## Vps41 (Vacuolar protein sorting-associated protein 41 homolog), Rattus norvegicus

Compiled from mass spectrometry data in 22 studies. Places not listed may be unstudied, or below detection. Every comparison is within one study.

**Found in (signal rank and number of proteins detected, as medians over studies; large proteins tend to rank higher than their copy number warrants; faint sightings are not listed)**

cultured neuronal cells	no. 1000 of 6300 (1 study)
bone marrow mesenchymal stromal cells	no. 1500 of 7300 (1 study)
neurointermediate lobe of pituitary	no. 2400 of 7400 (2 studies, 1900 to 2900)
spinal cord	no. 2500 of 6700 (2 studies, 2000 to 2900)
frontal cortex	no. 2600 of 5800 (2 studies, 2300 to 2800)
NR8383 cells	no. 2800 of 6000 (1 study)
hippocampus	no. 3400 of 8000 (3 studies, 2900 to 3400)
oligodendrocyte precursor cells	no. 2300 of 3400 (1 study)
heart	no. 3400 of 6700 (1 study)
heart primordium	no. 3600 of 7200 (1 study)
medial prefrontal cortex	no. 2900 of 4500 (1 study)
cortical neurons	no. 3100 of 4700 (1 study)
INS-1E cells	no. 4800 of 10000 (1 study)
kidney	no. 4300 of 7600 (2 studies, 3800 to 4700)
cardiomyocytes	no. 3700 of 5500 (1 study)
primitive heart tube	no. 4400 of 7100 (1 study)

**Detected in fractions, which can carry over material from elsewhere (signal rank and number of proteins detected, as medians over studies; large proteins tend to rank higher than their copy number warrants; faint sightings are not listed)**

INS-1E cells, membranes	no. 2700 of 9300 (1 study)

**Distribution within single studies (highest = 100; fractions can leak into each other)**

fractions of INS-1E cells: membranes 100, whole 43, nucleus 27, cytoplasm 14

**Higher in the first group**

3 days of differentiation vs undifferentiated myoblasts, in membrane-enriched fraction of rat L6 myoblast cell line differentiated into myotubes: 1.3x (n=3)
7-day myotubes vs undifferentiated myoblasts, in membrane-enriched fraction of rat L6 myoblast cell line differentiated into myotubes: 1.5x (n=3)

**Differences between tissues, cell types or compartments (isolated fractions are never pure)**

cytoplasm vs total lysate, in Rattus norvegicus INS-1E cells: 3.8x lower (n=3)
membrane fraction vs total lysate, in Rattus norvegicus INS-1E cells: 1.9x higher (n=3)